**Proteins co-purifying with FLAG-tagged Pfs230 from Plasmodium falciparum stage V gametocytes**

Pfs230 and Pfs48/45 are surface proteins of the sexual stages of the malaria parasite Plasmodium falciparum. They form a complex and are leading candidates for vaccines that block transmission to mosquitoes. Here the endogenous pfs230 gene was fused to a C-terminal 3xFLAG tag in an inducible gametocyte-producing NF54 line. Detergent lysates of mature stage V gametocytes were pulled down on anti-FLAG resin, with untagged parental parasites processed in parallel as the background control.

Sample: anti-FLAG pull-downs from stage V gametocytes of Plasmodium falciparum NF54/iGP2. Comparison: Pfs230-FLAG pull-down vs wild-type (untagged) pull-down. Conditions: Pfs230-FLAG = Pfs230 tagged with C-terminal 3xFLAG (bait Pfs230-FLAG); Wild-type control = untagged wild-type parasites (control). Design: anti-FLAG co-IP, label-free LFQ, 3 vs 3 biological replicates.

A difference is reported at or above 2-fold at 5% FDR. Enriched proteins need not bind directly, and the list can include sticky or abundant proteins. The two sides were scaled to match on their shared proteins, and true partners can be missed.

Of 1067 proteins tested, 79 were enriched.

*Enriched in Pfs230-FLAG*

| gene | name | fold | replicates agreeing |
| --- | --- | --- | --- |
| PFS230 | Gametocyte surface protein P230 | 1200x | 3/3 |
| PF45/48 | Gametocyte surface protein P45/48 | 270x | 3/3 |
| PF3D7_1023700 | conserved Plasmodium protein, unknown function | 98x | 3/3 |
| P113 | Surface protein P113 | 22x | 3/3 |
| BIP | Endoplasmic reticulum chaperone BIP | 12x | 3/3 |
| PF3D7_0502400 | merozoite surface protein 8 | 9.7x | 3/3 |
| PF3D7_1129100 | parasitophorous vacuolar protein 1 | 9.6x | 3/3 |
| PF3D7_1464600 | serine/threonine protein phosphatase UIS2, putative | 6.8x | 3/3 |
| ATP4 | P-type sodium-transporting ATPase4 | 4.7x | 3/3 |
| PFS230P | Male gametocyte surface protein P230p | 4.3x | 3/3 |
| PF3D7_0831700 | Heat shock 70 kDa protein PPF203 | 4.2x | 3/3 |
| PF3D7_0407900 | AAA family ATPase, putative | 3.8x | 3/3 |
| PF3D7_0109400 | tubulin-specific chaperone a, putative | 3.7x | 3/3 |
| PF3D7_0406700 | KLRAQ domain-containing protein, putative | 3.6x | 2/2 |
| PF3D7_1216500 | male development gene 1 | 3.6x | 3/3 |
| PF3D7_1407000 | LCCL domain-containing protein | 3.5x | 3/3 |
| PF3D7_1475500 | LCCL domain-containing protein | 3.5x | 3/3 |
| PF3D7_0904200 | PH domain-containing protein, putative | 3.4x | 3/3 |
| PF3D7_1466800 | NOC3 domain-containing protein, putative | 3.4x | 3/3 |
| PF3D7_1451600 | LCCL domain-containing protein | 3.3x | 3/3 |
| PF3D7_1431100 | PhIL1 interacting protein PIP2 | 3.3x | 3/3 |
| PF3D7_0314700 | RING finger protein RNF1 | 3.3x | 3/3 |
| PF3D7_1436300 | translocon component PTEX150 | 3.2x | 3/3 |
| PF3D7_1430800 | PhIL1 interacting protein PIP3 | 3.2x | 3/3 |
| PF3D7_1024800 | exported protein 3 | 3.2x | 3/3 |
| PF3D7_1455800 | LCCL domain-containing protein | 3.2x | 3/3 |
| PF3D7_0806800 | V-type proton ATPase subunit a, putative | 3.1x | 3/3 |
| PF3D7_1320600 | ras-related protein Rab-11A | 3.1x | 3/3 |
| PF3D7_1222300 | endoplasmin, putative | 3x | 3/3 |
| PF3D7_1302800 | 40S ribosomal protein S7, putative | 3x | 3/3 |
| PF3D7_0903200 | ras-related protein RAB7 | 3x | 3/3 |
| PF3D7_1471100 | exported protein 2 | 2.9x | 3/3 |
| PF3D7_0731800 | alpha/beta hydrolase, putative | 2.9x | 3/3 |
| PF3D7_1319800 | conserved Plasmodium protein, unknown function | 2.9x | 3/3 |
| PF3D7_1405700 | RING zinc finger protein, putative | 2.9x | 3/3 |
| PF3D7_1134000 | heat shock protein 70 | 2.9x | 3/3 |
| PF3D7_0109100 | LCCL domain-containing protein | 2.8x | 3/3 |
| PF3D7_0630800 | TPH domain-containing protein, putative | 2.8x | 3/3 |
| PF3D7_0110700 | chromatin assembly factor 1 subunit C, putative | 2.7x | 3/3 |
| PF3D7_1327300 | conserved Plasmodium protein, unknown function | 2.7x | 3/3 |
| PF3D7_0105700 | asparagine-rich antigen Pfa35-2 | 2.7x | 3/3 |
| PF3D7_1462800 | glyceraldehyde-3-phosphate dehydrogenase | 2.7x | 3/3 |
| PF3D7_0512600 | ras-related protein Rab-1B | 2.6x | 3/3 |
| PF3D7_0422300 | alpha tubulin 2 | 2.6x | 3/3 |
| PF3D7_0924600 | conserved Plasmodium protein, unknown function | 2.6x | 3/3 |
| PF3D7_1215300 | 10 kDa chaperonin | 2.6x | 2/2 |
| PF3D7_1104400 | thioredoxin-like mero protein | 2.5x | 3/3 |
| PF3D7_0928100 | conserved Plasmodium protein, unknown function | 2.5x | 3/3 |
| Pfs16 | Parasitophorous vacuole membrane protein S16 | 2.5x | 3/3 |
| PF3D7_1022500 | citrate synthase, mitochondrial, putative | 2.5x | 3/3 |
| PF3D7_1302100 | gamete antigen 27/25 | 2.5x | 3/3 |
| PF3D7_0606600 | conserved Plasmodium protein, unknown function | 2.4x | 3/3 |
| GBP130 | Glycophorin-binding protein 130 | 2.4x | 3/3 |
| PF3D7_1140200 | conserved Plasmodium protein, unknown function | 2.4x | 3/3 |
| PF3D7_1230400 | ATP-dependent protease subunit ClpQ | 2.4x | 3/3 |
| PF3D7_1357400 | conserved Plasmodium protein, unknown function | 2.3x | 3/3 |
| PF3D7_1345700 | isocitrate dehydrogenase | 2.3x | 3/3 |
| PF3D7_1125200 | ubiquitin-like domain-containing protein, putative | 2.3x | 3/3 |
| PF10_0084 | Tubulin beta chain | 2.2x | 3/3 |
| PF3D7_1137600 | conserved Plasmodium protein, unknown function | 2.2x | 3/3 |
| PF3D7_1326000 | respiratory chain complex 3 associated protein 2 | 2.2x | 3/3 |
| PF3D7_0608600 | conserved Plasmodium protein, unknown function | 2.2x | 3/3 |
| PF3D7_1312600 | 2-oxoisovalerate dehydrogenase subunit alpha, mitochondrial, putative | 2.2x | 3/3 |
| PFC0810c | Uncharacterized protein PFC0810c | 2.2x | 3/3 |
| PF3D7_0504600 | 2-oxoisovalerate dehydrogenase subunit beta, mitochondrial, putative | 2.2x | 3/3 |
| GAP45 | Glideosome-associated protein 45 | 2.2x | 3/3 |
| PF3D7_1202300 | dynein heavy chain, putative | 2.2x | 3/3 |
| SHMT | Serine hydroxymethyltransferase | 2.2x | 3/3 |
| PF3D7_1325200 | lactate dehydrogenase, putative | 2.1x | 3/3 |
| PF3D7_1441400 | FACT complex subunit SSRP1, putative | 2.1x | 3/3 |
| PF3D7_0818900 | Heat shock 70 kDa protein | 2.1x | 3/3 |
| PCNA1 | Proliferating cell nuclear antigen 1 | 2.1x | 3/3 |
| PF3D7_1021600 | deoxyribose-phosphate aldolase, putative | 2.1x | 3/3 |
| PF3D7_1304100 | DNA ligase I | 2.1x | 3/3 |
| PF3D7_1238100 | calcyclin binding protein, putative | 2.1x | 3/3 |
| PF3D7_1311100 | meiosis-specific nuclear structural protein 1, putative | 2x | 3/3 |

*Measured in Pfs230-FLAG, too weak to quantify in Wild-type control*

| gene name | protein | replicates detected |
| --- | --- | --- |
| PF3D7_1372100 | Plasmodium exported protein (PHISTb), unknown function | 3/3 |
| PF3D7_0215000 | acyl-CoA synthetase | 3/3 |
| PF3D7_1032200 | conserved Plasmodium protein, unknown function | 3/3 |

The bait Pfs230 and its membrane-anchored partner Pfs48/45 are by far the most strongly enriched proteins, consistent with a stable heterodimer. An uncharacterised conserved protein (PF3D7_1023700) is also strongly enriched, as are the surface protein P113 and, more modestly, the Pfs230 paralogue P230p and several LCCL-domain proteins. Enrichment of secretory-pathway chaperones such as BiP and endoplasmin may reflect folding of the large tagged protein rather than stable complex membership.